**Signet ring carcinoma cells versus non-cancerous epithelial cells in human prostate FFPE tissue [1-379 of 1138]**

Signet ring cell carcinoma is an aggressive adenocarcinoma whose cells fill with mucin, which pushes the nucleus to one side. In this case the tumour started in the bladder and had spread into the prostate. Signet ring cells and non-cancerous prostate epithelial cells were identified on stained FFPE sections, laser-microdissected and analysed by label-free mass spectrometry. Both groups come from the prostate of the same patient.

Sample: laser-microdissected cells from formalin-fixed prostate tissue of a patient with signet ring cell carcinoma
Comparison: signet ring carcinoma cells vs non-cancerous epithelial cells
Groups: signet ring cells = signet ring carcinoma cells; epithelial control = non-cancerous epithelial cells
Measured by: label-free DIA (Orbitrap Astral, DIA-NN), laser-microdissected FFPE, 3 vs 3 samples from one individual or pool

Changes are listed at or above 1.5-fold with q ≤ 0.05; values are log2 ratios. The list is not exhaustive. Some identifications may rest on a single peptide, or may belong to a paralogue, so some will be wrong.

Of 6551 proteins tested, 684 were higher and 454 lower in “signet ring cells” than in “epithelial control”.

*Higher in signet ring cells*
CEACAM5 – Cell adhesion molecule CEACAM5  +7.6, 3/3 agree
CEACAM6 – Cell adhesion molecule CEACAM6  +6.7, 3/3 agree
MUC2 – Mucin-2  +6.4, 3/3 agree
S100P – Protein S100-P  +6.2, 3/3 agree
MUC5B – Mucin-5B  +5.0, 3/3 agree
PIGR – Polymeric immunoglobulin receptor  +4.9, 3/3 agree
TRIT1 – tRNA dimethylallyltransferase  +4.8, 3/3 agree
AGR3 – Anterior gradient protein 3  +4.5, 3/3 agree
MCM7 – DNA replication licensing factor MCM7  +4.4, 3/3 agree
VTN – Vitronectin  +4.3, 3/3 agree
CHGA – Chromogranin-A  +4.2, 3/3 agree
CLCA1 – Calcium-activated chloride channel regulator 1  +4.2, 3/3 agree
CKMT1A – Creatine kinase U-type, mitochondrial  +4.1, 3/3 agree
FCGBP – IgGFc-binding protein  +3.8, 3/3 agree
PLOD3 – Multifunctional procollagen lysine hydroxylase and glycosyltransferase LH3  +3.8, 3/3 agree
HMGCS1 – Hydroxymethylglutaryl-CoA synthase, cytoplasmic  +3.6, 3/3 agree
MUC12 – Mucin-12  +3.6, 3/3 agree
MCM4 – DNA replication licensing factor MCM4  +3.5, 3/3 agree
S100A14 – Protein S100-A14  +3.4, 3/3 agree
MCM5 – DNA replication licensing factor MCM5  +3.4, 3/3 agree
H1-5 – Histone H1.5  +3.4, 3/3 agree
OCIAD2 – OCIA domain-containing protein 2  +3.3, 3/3 agree
MCM6 – DNA replication licensing factor MCM6  +3.3, 3/3 agree
GNPNAT1 – Glucosamine 6-phosphate N-acetyltransferase  +3.1, 3/3 agree
REG4 – Regenerating islet-derived protein 4  +3.1, 3/3 agree
NEFL – Neurofilament light polypeptide  +3.1, 2/2 agree
MCM3 – DNA replication licensing factor MCM3  +3.1, 3/3 agree
POSTN – Periostin  +3.0, 3/3 agree
SLC39A11 – Zinc transporter ZIP11  +3.0, 3/3 agree
ITM2C – Integral membrane protein 2C  +3.0, 3/3 agree
CYP2S1 – Cytochrome P450 2S1  +3.0, 3/3 agree
CTSG – Cathepsin G  +3.0, 3/3 agree
COLGALT1 – Procollagen galactosyltransferase 1  +2.9, 3/3 agree
ACOT7 – Cytosolic acyl coenzyme A thioester hydrolase  +2.9, 3/3 agree
SCGN – Secretagogin  +2.8, 3/3 agree
GALNT4 – Polypeptide N-acetylgalactosaminyltransferase 4  +2.8, 3/3 agree
C9 – Complement component C9  +2.8, 3/3 agree
LEFTY2 – Left-right determination factor 2  +2.8, 3/3 agree
TPM2 – Tropomyosin beta chain  +2.8, 3/3 agree
CLN3 – Battenin  +2.8, 3/3 agree
MVP – Major vault protein  +2.7, 3/3 agree
PLG – Plasminogen  +2.7, 3/3 agree
GMDS – GDP-mannose 4,6 dehydratase  +2.7, 3/3 agree
SMC2 – Structural maintenance of chromosomes protein 2  +2.7, 3/3 agree
LYZ – Lysozyme C  +2.6, 3/3 agree
HK2 – Hexokinase-2  +2.6, 3/3 agree
ADGRE5 – Adhesion G protein-coupled receptor E5  +2.6, 3/3 agree
TSPAN8 – Tetraspanin-8  +2.6, 3/3 agree
CAP1 – Adenylyl cyclase-associated protein 1  +2.6, 3/3 agree
CPB2 – Carboxypeptidase B2  +2.6, 3/3 agree
HTRA1 – Serine protease HTRA1  +2.6, 3/3 agree
FSCN1 – Fascin  +2.5, 3/3 agree
SLC25A21 – Mitochondrial 2-oxodicarboxylate carrier  +2.5, 3/3 agree
EEF1AKMT4/EEF1AKMT4-ECE2 – EEF1A lysine methyltransferase 4  +2.5, 3/3 agree
GOLIM4 – Golgi integral membrane protein 4  +2.5, 3/3 agree
AKR1C3 – Aldo-keto reductase family 1 member C3  +2.4, 3/3 agree
SGPP1 – Sphingosine-1-phosphate phosphatase 1  +2.4, 3/3 agree
TFRC – Transferrin receptor protein 1  +2.4, 3/3 agree
MCM2 – DNA replication licensing factor MCM2  +2.4, 3/3 agree
IMPA2 – Inositol monophosphatase 2  +2.4, 3/3 agree
AGPAT2 – 1-acyl-sn-glycerol-3-phosphate acyltransferase beta  +2.4, 3/3 agree
RRAGC – Ras-related GTP-binding protein C  +2.3, 3/3 agree
ST3GAL4 – CMP-N-acetylneuraminate-beta-galactosamide-alpha-2,3-sialyltransferase 4  +2.3, 3/3 agree
SDCBP2 – Syntenin-2  +2.3, 3/3 agree
POMT2 – Protein O-mannosyl-transferase 2  +2.2, 2/2 agree
TTC33 – Tetratricopeptide repeat protein 33  +2.2, 3/3 agree
CARNMT1 – Carnosine N-methyltransferase  +2.2, 3/3 agree
CDK1 – Cyclin-dependent kinase 1  +2.2, 3/3 agree
MGP – Matrix Gla protein  +2.2, 3/3 agree
CNTN1 – Contactin-1  +2.2, 3/3 agree
EBP – 3-beta-hydroxysteroid-Delta(8),Delta(7)-isomerase  +2.2, 3/3 agree
APOC3 – Apolipoprotein C-III  +2.2, 3/3 agree
CD63 – CD63 antigen  +2.2, 3/3 agree
ALKBH7 – Alpha-ketoglutarate-dependent dioxygenase alkB homolog 7, mitochondrial  +2.2, 3/3 agree
MAD2L1 – Mitotic spindle assembly checkpoint protein MAD2A  +2.1, 3/3 agree
S100A16 – Protein S100-A16  +2.1, 3/3 agree
ALDH1B1 – Aldehyde dehydrogenase X, mitochondrial  +2.1, 3/3 agree
CAD – Multifunctional protein CAD  +2.1, 3/3 agree
PAPSS2 – Bifunctional 3'-phosphoadenosine 5'-phosphosulfate synthase 2  +2.1, 3/3 agree
INF2 – Inverted formin-2  +2.1, 3/3 agree
LPCAT4 – Lysophospholipid acyltransferase LPCAT4  +2.1, 3/3 agree
VRK1 – Serine/threonine-protein kinase VRK1  +2.1, 3/3 agree
ACSS2 – Acetyl-coenzyme A synthetase, cytoplasmic  +2.1, 3/3 agree
CABP7 – Calcium-binding protein 7  +2.1, 3/3 agree
FKBP10 – Peptidyl-prolyl cis-trans isomerase FKBP10  +2.1, 3/3 agree
HLA-A – HLA class I histocompatibility antigen, A alpha chain  +2.1, 3/3 agree
C5 – Complement C5  +2.1, 3/3 agree
PAM – Peptidyl-glycine alpha-amidating monooxygenase  +2.1, 3/3 agree
KCTD12 – BTB/POZ domain-containing protein KCTD12  +2.1, 3/3 agree
JCHAIN – Immunoglobulin J chain  +2.1, 3/3 agree
L1RE1 – LINE-1 retrotransposable element ORF1 protein  +2.1, 3/3 agree
ZMPSTE24 – CAAX prenyl protease 1 homolog  +2.0, 3/3 agree
S100A6 – Protein S100-A6  +2.0, 3/3 agree
SCARB1 – Scavenger receptor class B member 1  +2.0, 3/3 agree
BOLA2 – BolA-like protein 2  +2.0, 3/3 agree
RAB12 – Ras-related protein Rab-12  +2.0, 3/3 agree
NADK2 – NAD kinase 2, mitochondrial  +2.0, 3/3 agree
OAS3 – 2'-5'-oligoadenylate synthase 3  +1.9, 3/3 agree
PARP4 – Protein mono-ADP-ribosyltransferase PARP4  +1.9, 3/3 agree
SYNM – Synemin  +1.9, 3/3 agree
RIMOC1 – RAB7A-interacting MON1-CCZ1 complex subunit 1  +1.9, 3/3 agree
RCC2 – Protein RCC2  +1.9, 3/3 agree
LGALS3BP – Galectin-3-binding protein  +1.9, 3/3 agree
RAP1GAP – Rap1 GTPase-activating protein 1  +1.9, 3/3 agree
MAN1A1 – Mannosyl-oligosaccharide 1,2-alpha-mannosidase IA  +1.9, 3/3 agree
ITGA5 – Integrin alpha-5  +1.9, 3/3 agree
CTSC – Dipeptidyl peptidase 1  +1.9, 3/3 agree
SHMT2 – Serine hydroxymethyltransferase, mitochondrial  +1.8, 3/3 agree
CTSS – Cathepsin S  +1.8, 3/3 agree
MYCBP – c-Myc-binding protein  +1.8, 3/3 agree
C2 – Complement C2  +1.8, 3/3 agree
MGAT5 – Alpha-1,6-mannosylglycoprotein 6-beta-N-acetylglucosaminyltransferase A  +1.8, 3/3 agree
GALNT3 – Polypeptide N-acetylgalactosaminyltransferase 3  +1.8, 3/3 agree
PSMB9 – Proteasome subunit beta type-9  +1.8, 3/3 agree
EPB41L2 – Band 4.1-like protein 2  +1.8, 3/3 agree
MNDA – Myeloid cell nuclear differentiation antigen  +1.8, 3/3 agree
GPRC5C – G-protein coupled receptor family C group 5 member C  +1.8, 3/3 agree
CLDN12 – Claudin-12  +1.8, 3/3 agree
POMP – Proteasome maturation protein  +1.8, 3/3 agree
COL14A1 – Collagen alpha-1(XIV) chain  +1.8, 3/3 agree
SDCBP – Syntenin-1  +1.8, 3/3 agree
AOC1 – Diamine oxidase [copper-containing]  +1.8, 3/3 agree
TSPAN3 – Tetraspanin-3  +1.8, 3/3 agree
SYK – Tyrosine-protein kinase SYK  +1.8, 3/3 agree
WDR70 – WD repeat-containing protein 70  +1.8, 3/3 agree
ATG9A – Autophagy-related protein 9A  +1.8, 3/3 agree
APOE – Apolipoprotein E  +1.8, 3/3 agree
GNE – Bifunctional UDP-N-acetylglucosamine 2-epimerase/N-acetylmannosamine kinase  +1.8, 3/3 agree
GPX2 – Glutathione peroxidase 2  +1.7, 3/3 agree

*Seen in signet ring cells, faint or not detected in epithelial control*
LYPD8 – Ly6/PLAUR domain-containing protein 8  3/3 replicates
VIL1 – Villin-1  3/3 replicates
CD55 – Complement decay-accelerating factor  3/3 replicates
UGT2B7 – UDP-glucuronosyltransferase 2B7  3/3 replicates
PCSK1 – Neuroendocrine convertase 1  3/3 replicates
MUC1 – Mucin-1  3/3 replicates
MUC4 – Mucin-4  3/3 replicates
B3GNT6 – Acetylgalactosaminyl-O-glycosyl-glycoprotein beta-1,3-N-acetylglucosaminyltransferase  3/3 replicates
DHFR – Dihydrofolate reductase  3/3 replicates
MUC5AC – Mucin-5AC  3/3 replicates
SPINK1 – Serine protease inhibitor Kazal-type 1  3/3 replicates
AKR7A3 – Aldo-keto reductase family 7 member A3  3/3 replicates
HSD3B1 – 3 beta-hydroxysteroid dehydrogenase/Delta 5-->4-isomerase type 1  3/3 replicates
SPINK4 – Serine protease inhibitor Kazal-type 4  3/3 replicates
ANKS4B – Ankyrin repeat and SAM domain-containing protein 4B  3/3 replicates
SCG3 – Secretogranin-3  3/3 replicates
ECT2 – Protein ECT2  3/3 replicates
TRIM72 – Tripartite motif-containing protein 72  3/3 replicates
MMP12 – Macrophage metalloelastase  3/3 replicates
B3GNT7 – UDP-GlcNAc:betaGal beta-1,3-N-acetylglucosaminyltransferase 7  3/3 replicates
TMT1B – Thiol S-methyltransferase TMT1B  3/3 replicates
EPS8L3 – Epidermal growth factor receptor kinase substrate 8-like protein 3  3/3 replicates
RACGAP1 – Rac GTPase-activating protein 1  3/3 replicates
MYO1A – Unconventional myosin-Ia  3/3 replicates
FABP2 – Fatty acid-binding protein, intestinal  3/3 replicates
VNN1 – Pantetheinase  3/3 replicates
GSDMB – Gasdermin-B  3/3 replicates
PTTG1IP – Pituitary tumor-transforming gene 1 protein-interacting protein  3/3 replicates
FAM83E – Protein FAM83E  3/3 replicates
MAGEA4 – Melanoma-associated antigen 4  3/3 replicates
NDC80 – Kinetochore protein NDC80 homolog  3/3 replicates
GUCY2C – Guanylyl cyclase C  3/3 replicates
ADIPOR2 – Adiponectin receptor protein 2  3/3 replicates
PLCXD3 – PI-PLC X domain-containing protein 3  3/3 replicates
COLGALT2 – Procollagen galactosyltransferase 2  3/3 replicates
THBS2 – Thrombospondin-2  3/3 replicates
CAPN9 – Calpain-9  3/3 replicates
PPFIA3 – Liprin-alpha-3  3/3 replicates
KIF23 – Kinesin-like protein KIF23  3/3 replicates
KIFC1 – Kinesin-like protein KIFC1  3/3 replicates
CALML4 – Calmodulin-like protein 4  3/3 replicates
PDE3A – cGMP-inhibited 3',5'-cyclic phosphodiesterase 3A  3/3 replicates
KIF11 – Kinesin-like protein KIF11  3/3 replicates
DMBT1 – Scavenger receptor cysteine-rich domain-containing protein DMBT1  3/3 replicates
ST6GALNAC1 – Alpha-N-acetylgalactosaminide alpha-2,6-sialyltransferase 1  3/3 replicates
UHRF1 – E3 ubiquitin-protein ligase UHRF1  3/3 replicates
DUSP12 – Dual specificity protein phosphatase 12  3/3 replicates
BHMT – Betaine--homocysteine S-methyltransferase 1  3/3 replicates
NCAPG – Condensin complex subunit 3  3/3 replicates
CA8 – Carbonic anhydrase-related protein  3/3 replicates
HEPACAM2 – HEPACAM family member 2  3/3 replicates
CCL24 – C-C motif chemokine 24  3/3 replicates
USP42 – Ubiquitin carboxyl-terminal hydrolase 42  3/3 replicates
PCDHA11 – Protocadherin alpha-11  3/3 replicates
ENTPD8 – Ectonucleoside triphosphate diphosphohydrolase 8  3/3 replicates
RMI2 – RecQ-mediated genome instability protein 2  3/3 replicates
SYP – Synaptophysin  3/3 replicates
SPC24 – Kinetochore protein Spc24  3/3 replicates
SPP2 – Secreted phosphoprotein 24  3/3 replicates
ELAVL2 – ELAV-like protein 2  3/3 replicates
HAPLN3 – Hyaluronan and proteoglycan link protein 3  3/3 replicates
KIF22 – Kinesin-like protein KIF22  3/3 replicates
ETNK1 – Ethanolamine kinase 1  3/3 replicates
SKP2 – S-phase kinase-associated protein 2  3/3 replicates
SDF2 – Stromal cell-derived factor 2  3/3 replicates
CCL19 – C-C motif chemokine 19  3/3 replicates
HEPH – Hephaestin  3/3 replicates
UGT8 – 2-hydroxyacylsphingosine 1-beta-galactosyltransferase  3/3 replicates
OSGEPL1 – tRNA N6-adenosine threonylcarbamoyltransferase, mitochondrial  3/3 replicates
NUSAP1 – Nucleolar and spindle-associated protein 1  3/3 replicates
CEACAM21 – Cell adhesion molecule CEACAM21  3/3 replicates
MUC3A/MUC3B – Mucin-3A  3/3 replicates
FANCD2 – Fanconi anemia group D2 protein  3/3 replicates
ALPI – Intestinal-type alkaline phosphatase  3/3 replicates
POLE4 – DNA polymerase epsilon subunit 4  3/3 replicates
TCN1 – Transcobalamin-1  3/3 replicates
PROM1 – Prominin-1  3/3 replicates
UBE2T – Ubiquitin-conjugating enzyme E2 T  3/3 replicates
GLYCTK – Glycerate kinase  3/3 replicates
LCP2 – Lymphocyte cytosolic protein 2  3/3 replicates
HK3 – Hexokinase-3  3/3 replicates
CHST5 – Carbohydrate sulfotransferase 5  3/3 replicates
CA9 – Carbonic anhydrase 9  3/3 replicates
ELF3 – ETS-related transcription factor Elf-3  3/3 replicates
B3GALT5 – Beta-1,3-galactosyltransferase 5  3/3 replicates
TPX2 – Targeting protein for Xklp2  3/3 replicates
NCAPH2 – Condensin-2 complex subunit H2  3/3 replicates
ERCC6L – DNA excision repair protein ERCC-6-like  3/3 replicates
GAL – Galanin peptides  3/3 replicates
NEDD9 – Enhancer of filamentation 1  3/3 replicates
PCDHB8 – Protocadherin beta-8  3/3 replicates
HNF4A – Hepatocyte nuclear factor 4-alpha  3/3 replicates
FAM177B – Protein FAM177B  3/3 replicates
POLE – DNA polymerase epsilon catalytic subunit A  3/3 replicates
A1CF – APOBEC1 complementation factor  3/3 replicates
MAP1A – Microtubule-associated protein 1A  3/3 replicates
STX1A – Syntaxin-1A  3/3 replicates
B4GALNT2 – Beta-1,4 N-acetylgalactosaminyltransferase 2  3/3 replicates
NUF2 – Kinetochore protein Nuf2  3/3 replicates
ZWILCH – Protein zwilch homolog  3/3 replicates
SLFN13 – Schlafen family member 13  3/3 replicates
RELB – Transcription factor RelB  3/3 replicates
SCML2 – Sex comb on midleg-like protein 2  3/3 replicates
SMIM22 – Small integral membrane protein 22  3/3 replicates
IYD – Iodotyrosine deiodinase 1  3/3 replicates
PUS7L – Pseudouridylate synthase PUS7L  3/3 replicates
TTYH3 – Protein tweety homolog 3  3/3 replicates
BUB1B – Mitotic checkpoint serine/threonine-protein kinase BUB1 beta  3/3 replicates
SYN1 – Synapsin-1  3/3 replicates
CHAF1A – Chromatin assembly factor 1 subunit A  3/3 replicates
HNF4G – Hepatocyte nuclear factor 4-gamma  3/3 replicates
NUDT1 – Oxidized purine nucleoside triphosphate hydrolase  3/3 replicates
MNX1 – Motor neuron and pancreas homeobox protein 1  3/3 replicates
MGRN1 – E3 ubiquitin-protein ligase MGRN1  3/3 replicates
MET – Hepatocyte growth factor receptor  3/3 replicates
OGFOD1 – Prolyl 3-hydroxylase OGFOD1  3/3 replicates
ZFC3H1 – Zinc finger C3H1 domain-containing protein  3/3 replicates
CRMP1 – Dihydropyrimidinase-related protein 1  3/3 replicates
TOMM7 – Mitochondrial import receptor subunit TOM7 homolog  3/3 replicates
PREX1 – Phosphatidylinositol 3,4,5-trisphosphate-dependent Rac exchanger 1 protein  3/3 replicates
TP53 – Cellular tumor antigen p53  3/3 replicates
PTPRH – Receptor-type tyrosine-protein phosphatase H  3/3 replicates

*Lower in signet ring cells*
SLC26A3 – Chloride anion exchanger  -5.0, 2/2 agree
PGC – Gastricsin  -3.4, 3/3 agree
CRABP2 – Cellular retinoic acid-binding protein 2  -3.3, 3/3 agree
ACSF2 – Medium-chain acyl-CoA ligase ACSF2, mitochondrial  -3.2, 3/3 agree
KRT7 – Keratin, type II cytoskeletal 7  -3.1, 3/3 agree
PC – Pyruvate carboxylase, mitochondrial  -3.0, 3/3 agree
PLA2G4D – Cytosolic phospholipase A2 delta  -2.8, 2/2 agree
SCPEP1 – Retinoid-inducible serine carboxypeptidase  -2.7, 3/3 agree
LMF1 – Lipase maturation factor 1  -2.7, 2/2 agree
ANK3 – Ankyrin-3  -2.7, 3/3 agree
ZNF185 – Zinc finger protein 185  -2.6, 3/3 agree
SLC9A1 – Sodium/hydrogen exchanger 1  -2.6, 3/3 agree
FBP1 – Fructose-1,6-bisphosphatase 1  -2.5, 3/3 agree
CYP27A1 – Sterol 26-hydroxylase, mitochondrial  -2.5, 3/3 agree
ARHGEF37 – Rho guanine nucleotide exchange factor 37  -2.5, 3/3 agree
TESC – Calcineurin B homologous protein 3  -2.4, 3/3 agree
FBP2 – Fructose-1,6-bisphosphatase isozyme 2  -2.4, 3/3 agree
CYB5A – Cytochrome b5  -2.4, 3/3 agree
ARMCX1 – Armadillo repeat-containing X-linked protein 1  -2.4, 3/3 agree
CRYZ – Quinone oxidoreductase  -2.4, 3/3 agree
ISYNA1 – Inositol-3-phosphate synthase 1  -2.3, 3/3 agree
PHYHD1 – Phytanoyl-CoA dioxygenase domain-containing protein 1  -2.3, 3/3 agree
ABCC3 – ATP-binding cassette sub-family C member 3  -2.3, 3/3 agree
PTPRM – Receptor-type tyrosine-protein phosphatase mu  -2.3, 3/3 agree
APOBEC3F – DNA dC->dU-editing enzyme APOBEC-3F  -2.3, 3/3 agree
SULT2A1 – Sulfotransferase 2A1  -2.2, 2/2 agree
ECHS1 – Enoyl-CoA hydratase, mitochondrial  -2.2, 3/3 agree
STBD1 – Starch-binding domain-containing protein 1  -2.2, 3/3 agree
GLT8D1 – Glycosyltransferase 8 domain-containing protein 1  -2.2, 3/3 agree
APOBEC3G – DNA dC->dU-editing enzyme APOBEC-3G  -2.2, 2/2 agree
NDRG2 – Protein NDRG2  -2.1, 3/3 agree
ARMCX2 – Armadillo repeat-containing X-linked protein 2  -2.1, 3/3 agree
KCTD21/KCTD1 – BTB/POZ domain-containing protein KCTD21  -2.1, 2/2 agree
HSPB1 – Heat shock protein beta-1  -2.1, 3/3 agree
CYB561 – Transmembrane ascorbate-dependent reductase CYB561  -2.1, 3/3 agree
MACROH2A2 – Core histone macro-H2A.2  -2.1, 3/3 agree
MAN1C1 – Mannosyl-oligosaccharide 1,2-alpha-mannosidase IC  -2.0, 3/3 agree
SYNPO – Synaptopodin  -2.0, 3/3 agree
DPP4 – Dipeptidyl peptidase 4  -2.0, 3/3 agree
ALCAM – CD166 antigen  -2.0, 3/3 agree
CTNNAL1 – Alpha-catulin  -2.0, 3/3 agree
ALDH1L2 – Mitochondrial 10-formyltetrahydrofolate dehydrogenase  -2.0, 3/3 agree
BDH2 – Dehydrogenase/reductase SDR family member 6  -2.0, 3/3 agree
RAC3 – Ras-related C3 botulinum toxin substrate 3  -2.0, 2/2 agree
TBX3 – T-box transcription factor TBX3  -2.0, 3/3 agree
VAMP2 – Vesicle-associated membrane protein 2  -2.0, 3/3 agree
DUOXA1 – Dual oxidase maturation factor 1  -2.0, 2/2 agree
FAM3B – Protein FAM3B  -2.0, 3/3 agree
BTBD1 – BTB/POZ domain-containing protein 1  -2.0, 2/2 agree
NHERF1 – Na(+)/H(+) exchange regulatory cofactor NHE-RF1  -2.0, 3/3 agree
GSTM2 – Glutathione S-transferase Mu 2  -2.0, 3/3 agree
CAPS – Calcyphosin  -1.9, 3/3 agree
EPB41L1 – Band 4.1-like protein 1  -1.9, 3/3 agree
IRF2BPL – Probable E3 ubiquitin-protein ligase IRF2BPL  -1.9, 3/3 agree
SLFN5 – Schlafen family member 5  -1.9, 3/3 agree
SLC25A35 – Solute carrier family 25 member 35  -1.9, 2/2 agree
OAT – Ornithine aminotransferase, mitochondrial  -1.9, 3/3 agree
PLSCR3 – Phospholipid scramblase 3  -1.9, 3/3 agree
SLC27A1 – Long-chain fatty acid transport protein 1  -1.9, 3/3 agree
RBPMS – RNA-binding protein with multiple splicing  -1.9, 3/3 agree
FAIM – Fas apoptotic inhibitory molecule 1  -1.8, 2/2 agree
SMPD1 – Sphingomyelin phosphodiesterase  -1.8, 3/3 agree
TCEAL3 – Transcription elongation factor A protein-like 3  -1.8, 3/3 agree
ITPRIPL2 – Inositol 1,4,5-trisphosphate receptor-interacting protein-like 2  -1.8, 3/3 agree
DOCK2 – Dedicator of cytokinesis protein 2  -1.8, 2/2 agree
AP1S3 – AP-1 complex subunit sigma-3  -1.8, 2/2 agree
ACAT1 – Acetyl-CoA acetyltransferase, mitochondrial  -1.8, 3/3 agree
NFIB – Nuclear factor 1 B-type  -1.8, 3/3 agree
PSMB5 – Proteasome subunit beta type-5  -1.8, 3/3 agree
TCAF2 – TRPM8 channel-associated factor 2  -1.7, 3/3 agree
DCAKD – Dephospho-CoA kinase domain-containing protein  -1.7, 3/3 agree
NME3 – Nucleoside diphosphate kinase 3  -1.7, 3/3 agree
ST3GAL1 – CMP-N-acetylneuraminate-beta-galactosamide-alpha-2,3-sialyltransferase 1  -1.7, 3/3 agree
ARSA – Arylsulfatase A  -1.7, 3/3 agree
ASAH1 – Acid ceramidase  -1.7, 3/3 agree
GAA – Lysosomal alpha-glucosidase  -1.7, 3/3 agree
GSR – Glutathione reductase, mitochondrial  -1.7, 3/3 agree
CROT – Peroxisomal carnitine O-octanoyltransferase  -1.7, 3/3 agree
BIN3 – Bridging integrator 3  -1.7, 3/3 agree
MCFD2 – Multiple coagulation factor deficiency protein 2  -1.7, 3/3 agree
CADM1 – Cell adhesion molecule 1  -1.7, 3/3 agree
AFAP1L2 – Actin filament-associated protein 1-like 2  -1.7, 2/2 agree
MGMT – Methylated-DNA--protein-cysteine methyltransferase  -1.7, 3/3 agree
KIAA1217 – Sickle tail protein homolog  -1.6, 3/3 agree
FUCA1 – Tissue alpha-L-fucosidase  -1.6, 3/3 agree
NFIA – Nuclear factor 1 A-type  -1.6, 3/3 agree
EPHX1 – Epoxide hydrolase 1  -1.6, 3/3 agree
CAT – Catalase  -1.6, 3/3 agree
ACP2 – Lysosomal acid phosphatase  -1.6, 3/3 agree
HSD17B8 – (3R)-3-hydroxyacyl-CoA dehydrogenase  -1.6, 3/3 agree
TMT1A – Thiol S-methyltransferase TMT1A  -1.6, 3/3 agree
WDR54 – WD repeat-containing protein 54  -1.6, 3/3 agree
ALDH4A1 – Delta-1-pyrroline-5-carboxylate dehydrogenase, mitochondrial  -1.6, 3/3 agree
ANKMY2 – Ankyrin repeat and MYND domain-containing protein 2  -1.6, 3/3 agree
AR – Androgen receptor  -1.5, 3/3 agree
REEP6 – Receptor expression-enhancing protein 6  -1.5, 3/3 agree
MECP2 – Methyl-CpG-binding protein 2  -1.5, 3/3 agree
PLD2 – Phospholipase D2  -1.5, 3/3 agree
DHRS13 – Dehydrogenase/reductase SDR family member 13  -1.5, 3/3 agree
PDCD4 – Programmed cell death protein 4  -1.5, 3/3 agree
TSPYL1 – Testis-specific Y-encoded-like protein 1  -1.5, 2/2 agree
ACADVL – Very long-chain specific acyl-CoA dehydrogenase, mitochondrial  -1.5, 3/3 agree
GALNS – N-acetylgalactosamine-6-sulfatase  -1.5, 3/3 agree
PNPO – Pyridoxine-5'-phosphate oxidase  -1.5, 3/3 agree
CBR4 – 3-oxoacyl-[acyl-carrier-protein] reductase  -1.5, 3/3 agree
FLNB – Filamin-B  -1.5, 3/3 agree
GDPD1 – Lysophospholipase D GDPD1  -1.5, 2/2 agree
B4GAT1 – Beta-1,4-glucuronyltransferase 1  -1.5, 3/3 agree
MINDY1 – Ubiquitin carboxyl-terminal hydrolase MINDY-1  -1.5, 2/2 agree
CPQ – Carboxypeptidase Q  -1.5, 3/3 agree
AAMDC – Mth938 domain-containing protein  -1.5, 3/3 agree
CD82 – CD82 antigen  -1.4, 3/3 agree
DUOX1 – Dual oxidase 1  -1.4, 3/3 agree
RNF170 – E3 ubiquitin-protein ligase RNF170  -1.4, 3/3 agree
MACROD1 – ADP-ribose glycohydrolase MACROD1  -1.4, 2/2 agree
WFS1 – Wolframin  -1.4, 3/3 agree
Q6ZSR9 – Uncharacterized protein FLJ45252  -1.4, 3/3 agree
MYOF – Myoferlin  -1.4, 3/3 agree
RASAL1 – RasGAP-activating-like protein 1  -1.4, 3/3 agree
H1-10 – Histone H1.10  -1.4, 3/3 agree
DDX3Y – ATP-dependent RNA helicase DDX3Y  -1.4, 3/3 agree
SMARCA1 – SWI/SNF-related matrix-associated actin-dependent regulator of chromatin subfamily A member 1  -1.4, 3/3 agree
GOT2 – Aspartate aminotransferase, mitochondrial  -1.4, 3/3 agree
COL4A5 – Collagen alpha-5(IV) chain  -1.4, 3/3 agree
DPP7 – Dipeptidyl peptidase 2  -1.4, 3/3 agree
SORBS2 – Sorbin and SH3 domain-containing protein 2  -1.4, 3/3 agree
TBC1D8 – TBC1 domain family member 8  -1.4, 3/3 agree
VWA5A – von Willebrand factor A domain-containing protein 5A  -1.4, 3/3 agree

The tumour cells carry intestinal-type secretory and mucin proteins: CEACAM5, CEACAM6, MUC2, MUC5B and MUC5AC, CLCA1, REG4 and villin. They also gain several replication licensing factors (MCM4, MCM5, MCM6 and MCM7), while prostatic and glandular proteins such as KRT7 and gastricsin fall. Neurofilament and plasma proteins such as vitronectin probably come from stroma next to the infiltrating tumour cells rather than from the cancer cells themselves. Both groups' replicates are repeat microdissections from a single patient.